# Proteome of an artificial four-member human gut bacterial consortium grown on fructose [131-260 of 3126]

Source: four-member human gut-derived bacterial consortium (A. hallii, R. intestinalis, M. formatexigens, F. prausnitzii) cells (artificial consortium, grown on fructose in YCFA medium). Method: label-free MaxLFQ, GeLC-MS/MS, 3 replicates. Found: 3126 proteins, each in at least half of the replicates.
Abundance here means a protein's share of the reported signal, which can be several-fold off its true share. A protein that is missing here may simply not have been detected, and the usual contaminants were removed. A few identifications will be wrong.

  WP_005935034.1 flavocytochrome c from Faecalibacterium prausnitzii; 1200 ppm
  WP_005921882.1 50S ribosomal protein L22; 1200 ppm
  WP_006857763.1 amino acid ABC transporter substrate-binding protein from Roseburia intestinalis; 1200 ppm
  WP_005931805.1 phosphate acetyltransferase from Faecalibacterium prausnitzii; 1200 ppm
  WP_006858046.1 oxaloacetate decarboxylase subunit alpha from Roseburia intestinalis; 1200 ppm
  WP_006858219.1 trigger factor from Roseburia intestinalis; 1200 ppm
  WP_006855268.1 F0F1 ATP synthase subunit beta from Roseburia intestinalis; 1200 ppm
  WP_006858048.1 biotin/lipoyl-binding protein from Roseburia intestinalis; 1200 ppm
  WP_044998851.1 sucrose phosphorylase from Roseburia intestinalis; 1200 ppm
  WP_006857842.1 50S ribosomal protein L17; 1200 ppm
  WP_035393712.1 uracil phosphoribosyltransferase from Faecalibacterium prausnitzii; 1200 ppm
  WP_006855342.1 SPFH/Band 7/PHB domain protein; 1200 ppm
  WP_005932298.1 proline--tRNA ligase from Faecalibacterium prausnitzii; 1200 ppm
  WP_005934891.1 50S ribosomal protein L17; 1200 ppm
  WP_022111725.1 ornithine carbamoyltransferase from Roseburia intestinalis; 1200 ppm
  WP_005936491.1 glucose-1-phosphate thymidylyltransferase RfbA from Faecalibacterium prausnitzii; 1200 ppm
  WP_006857843.1 DNA-directed RNA polymerase subunit alpha; 1200 ppm
  WP_006856202.1 ABC transporter substrate-binding protein from Roseburia intestinalis; 1200 ppm
  WP_006856084.1 50S ribosomal protein L21; 1200 ppm
  WP_005932823.1 IMP dehydrogenase from Faecalibacterium prausnitzii; 1200 ppm
  WP_005933880.1 UMP kinase from Faecalibacterium prausnitzii; 1200 ppm
  WP_005934913.1 50S ribosomal protein L16; 1200 ppm
  EET59268.1 triose-phosphate isomerase from Marvinbryantia formatexigens; 1100 ppm
  WP_097770979.1 transcription termination/antitermination protein NusA from Faecalibacterium prausnitzii; 1100 ppm
  WP_006855891.1 GDP-mannose 4,6-dehydratase from Roseburia intestinalis; 1100 ppm
  WP_006857073.1 NADH peroxidase; 1100 ppm
  WP_005934665.1 molecular chaperone DnaK from Faecalibacterium prausnitzii; 1100 ppm
  WP_035393660.1 FprA family A-type flavoprotein from Faecalibacterium prausnitzii; 1100 ppm
  WP_035394477.1 aspartate carbamoyltransferase from Faecalibacterium prausnitzii; 1100 ppm
  EET60791.1 sugar ABC transporter, periplasmic sugar-binding protein from Marvinbryantia formatexigens; 1100 ppm
  WP_044999084.1 glucose-6-phosphate isomerase; 1100 ppm
  WP_005935552.1 50S ribosomal protein L20; 1100 ppm
  WP_005346657.1 ketol-acid reductoisomerase from Anaerobutyricum hallii; 1100 ppm
  WP_035393267.1 hypothetical protein from Faecalibacterium prausnitzii; 1100 ppm
  WP_006858652.1 elongation factor P from Roseburia intestinalis; 1100 ppm
  EET62137.1 fructose-1,6-bisphosphate aldolase, class II from Marvinbryantia formatexigens; 1100 ppm
  WP_005929998.1 50S ribosomal protein L13 from Faecalibacterium prausnitzii; 1100 ppm
  WP_005921877.1 30S ribosomal protein S17; 1100 ppm
  WP_096239477.1 type I glyceraldehyde-3-phosphate dehydrogenase; 1100 ppm
  WP_005928694.1 N-acetylglucosamine-6-phosphate deacetylase from Faecalibacterium prausnitzii; 1100 ppm
  WP_005934900.1 adenylate kinase from Faecalibacterium prausnitzii; 1100 ppm
  EET61714.1 phosphate acetyltransferase from Marvinbryantia formatexigens; 1000 ppm
  WP_005935131.1 dTDP-4-dehydrorhamnose 3,5-epimerase from Faecalibacterium prausnitzii; 1000 ppm
  WP_098922298.1 ATP-dependent Clp endopeptidase proteolytic subunit ClpP from Faecalibacterium prausnitzii; 1000 ppm
  WP_006857867.1 50S ribosomal protein L4 from Roseburia intestinalis; 1000 ppm
  WP_006855941.1 ABC transporter substrate-binding protein from Roseburia intestinalis; 1000 ppm
  WP_005934505.1 acetate kinase from Faecalibacterium prausnitzii; 990 ppm
  EET61258.1 pyruvate synthase from Marvinbryantia formatexigens; 990 ppm
  EET60122.1 ribosomal protein L15 from Marvinbryantia formatexigens; 980 ppm
  WP_022112309.1 30S ribosomal protein S2; 970 ppm
  WP_005928481.1 transketolase family protein from Faecalibacterium prausnitzii; 970 ppm
  EET59397.1 ketol-acid reductoisomerase from Marvinbryantia formatexigens; 970 ppm
  WP_005935303.1 DUF561 domain-containing protein from Faecalibacterium prausnitzii; 940 ppm
  WP_006857851.1 50S ribosomal protein L15; 930 ppm
  WP_099357267.1 KH domain-containing protein from Faecalibacterium prausnitzii; 930 ppm
  WP_006857009.1 molecular chaperone DnaK from Roseburia intestinalis; 930 ppm
  WP_006857868.1 50S ribosomal protein L3 from Roseburia intestinalis; 920 ppm
  WP_006858037.1 electron transport complex subunit RsxC from Roseburia intestinalis; 920 ppm
  WP_005935299.1 acetyl-CoA carboxylase carboxyltransferase subunit alpha from Faecalibacterium prausnitzii; 910 ppm
  WP_006856626.1 glycoside hydrolase family 32 protein from Roseburia intestinalis; 910 ppm
  WP_035394668.1 extracellular solute-binding protein from Faecalibacterium prausnitzii; 910 ppm
  WP_005935145.1 electron transport complex subunit RsxC from Faecalibacterium prausnitzii; 910 ppm
  WP_005934452.1 hypothetical protein from Faecalibacterium prausnitzii; 910 ppm
  EET61666.1 tetrahydrofolate dehydrogenase/cyclohydrolase, NAD(P)-binding domain protein from Marvinbryantia formatexigens; 890 ppm
  WP_015560359.1 hypothetical protein from Roseburia intestinalis; 880 ppm
  WP_006856615.1 30S ribosomal protein S6; 880 ppm
  WP_035393473.1 ABC transporter substrate-binding protein from Faecalibacterium prausnitzii; 880 ppm
  WP_099357340.1 translation initiation factor IF-3 from Faecalibacterium prausnitzii; 870 ppm
  EET58428.1 ribosomal protein L21 from Marvinbryantia formatexigens; 860 ppm
  WP_005930193.1 HPr family phosphocarrier protein from Faecalibacterium prausnitzii; 860 ppm
  EET58162.1 putative ribosomal protein S1 from Marvinbryantia formatexigens; 860 ppm
  WP_006858548.1 acetate kinase from Roseburia intestinalis; 860 ppm
  WP_005929276.1 orotidine-5'-phosphate decarboxylase from Faecalibacterium prausnitzii; 850 ppm
  CS5B02G162800.1; 840 ppm
  EET58217.1 Glu/Leu/Phe/Val dehydrogenase, dimerization domain protein from Marvinbryantia formatexigens; 840 ppm
  WP_006857862.1 50S ribosomal protein L16; 840 ppm
  EET58102.1 hypothetical protein BRYFOR_09948 from Marvinbryantia formatexigens; 840 ppm
  WP_035393285.1 orotate phosphoribosyltransferase from Faecalibacterium prausnitzii; 830 ppm
  WP_006857002.1 glycine--tRNA ligase from Roseburia intestinalis; 810 ppm
  WP_005931184.1 transcription termination/antitermination protein NusG from Faecalibacterium prausnitzii; 810 ppm
  WP_035393193.1 glucosamine-6-phosphate deaminase from Faecalibacterium prausnitzii; 800 ppm
  WP_099357176.1 aspartate--tRNA(Asn) ligase from Faecalibacterium prausnitzii; 800 ppm
  WP_005930261.1 F0F1 ATP synthase subunit beta from Faecalibacterium prausnitzii; 800 ppm
  WP_005931436.1 sugar kinase from Faecalibacterium prausnitzii; 800 ppm
  WP_006856398.1 ribosome-associated translation inhibitor RaiA; 800 ppm
  WP_005934679.1 peptidylprolyl isomerase from Faecalibacterium prausnitzii; 800 ppm
  WP_005929709.1 30S ribosomal protein S20; 800 ppm
  WP_005929208.1 M18 family aminopeptidase from Faecalibacterium prausnitzii; 800 ppm
  WP_005932891.1 ribosome silencing factor from Faecalibacterium prausnitzii; 780 ppm
  WP_005936461.1 ribose-phosphate pyrophosphokinase from Faecalibacterium prausnitzii; 780 ppm
  WP_005934521.1 cysteine desulfurase from Faecalibacterium prausnitzii; 780 ppm
  WP_005930269.1 F0F1 ATP synthase subunit alpha from Faecalibacterium prausnitzii; 780 ppm
  WP_005929296.1 deoxyribose-phosphate aldolase from Faecalibacterium prausnitzii; 770 ppm
  EET60015.1 Phosphofructokinase from Marvinbryantia formatexigens; 770 ppm
  WP_035393289.1 methionine adenosyltransferase from Faecalibacterium prausnitzii; 770 ppm
  WP_005929673.1 hypothetical protein from Faecalibacterium prausnitzii; 760 ppm
  WP_006857864.1 50S ribosomal protein L22; 750 ppm
  WP_096238950.1 acetyl-CoA C-acetyltransferase; 750 ppm
  EET60104.1 50S ribosomal protein L4 from Marvinbryantia formatexigens; 750 ppm
  WP_005935636.1 cell division protein FtsZ from Faecalibacterium prausnitzii; 750 ppm
  EET61713.1 acetate kinase from Marvinbryantia formatexigens; 750 ppm
  WP_005932536.1 co-chaperone GroES from Faecalibacterium prausnitzii; 740 ppm
  WP_005936500.1 dTDP-glucose 4,6-dehydratase from Faecalibacterium prausnitzii; 740 ppm
  WP_044921142.1 electron transfer flavoprotein subunit alpha/FixB family protein; 740 ppm
  WP_005932905.1 hypothetical protein from Faecalibacterium prausnitzii; 730 ppm
  WP_006859047.1 30S ribosomal protein S12; 730 ppm
  EET59354.1 phosphoenolpyruvate carboxykinase (ATP) from Marvinbryantia formatexigens; 730 ppm
  WP_005936447.1 cysteine synthase A from Faecalibacterium prausnitzii; 730 ppm
  WP_044999228.1 50S ribosomal protein L6; 730 ppm
  WP_005928461.1 cytidylate kinase-like family protein from Faecalibacterium prausnitzii; 720 ppm
  WP_005933140.1 polyribonucleotide nucleotidyltransferase from Faecalibacterium prausnitzii; 720 ppm
  CS5B02G389100.1.cds1; 720 ppm
  WP_006855573.1 6-phosphofructokinase from Roseburia intestinalis; 710 ppm
  EET59267.1 phosphoglycerate kinase from Marvinbryantia formatexigens; 710 ppm
  WP_005929676.1 hypothetical protein from Faecalibacterium prausnitzii; 710 ppm
  WP_005931434.1 bifunctional 4-hydroxy-2-oxoglutarate aldolase/2-dehydro-3-deoxy-phosphogluconate aldolase from Faecalibacterium prausnitzii; 710 ppm
  WP_005934841.1 carbohydrate kinase from Faecalibacterium prausnitzii; 700 ppm
  WP_006855266.1 F0F1 ATP synthase subunit alpha; 700 ppm
  WP_005933929.1 YebC/PmpR family DNA-binding transcriptional regulator from Faecalibacterium prausnitzii; 700 ppm
  WP_005934941.1 extracellular solute-binding protein from Faecalibacterium prausnitzii; 690 ppm
  WP_022113033.1 propionyl-CoA carboxylase subunit beta from Roseburia intestinalis; 690 ppm
  CS5D02G425100.1.cds1; 690 ppm
  WP_099357303.1 DNA-directed RNA polymerase subunit beta from Faecalibacterium prausnitzii; 680 ppm
  WP_097773338.1 amino acid ABC transporter substrate-binding protein from Faecalibacterium prausnitzii; 680 ppm
  WP_035393178.1 transketolase from Faecalibacterium prausnitzii; 670 ppm
  EET60192.1 chaperone protein DnaK from Marvinbryantia formatexigens; 670 ppm
  WP_035394198.1 SPFH/Band 7/PHB domain protein from Faecalibacterium prausnitzii; 670 ppm
  WP_006857860.1 30S ribosomal protein S17; 670 ppm
  WP_035393739.1 hypothetical protein from Faecalibacterium prausnitzii; 670 ppm
  WP_006858103.1 2,3-bisphosphoglycerate-independent phosphoglycerate mutase from Roseburia intestinalis; 650 ppm